Title: Os01g0888500, phosphoribosylformylglycinamidine synthase, Oryza sativa

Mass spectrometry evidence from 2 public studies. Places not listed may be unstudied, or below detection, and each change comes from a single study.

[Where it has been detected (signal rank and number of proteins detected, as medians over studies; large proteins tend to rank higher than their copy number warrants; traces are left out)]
• shoot — no. 1400 of 4300 (1 study)
• shoot (Oryza sativa with Rhizoctonia solani) — no. 1400 of 4300 (1 study)
• seedling — no. 1600 of 4200 (1 study)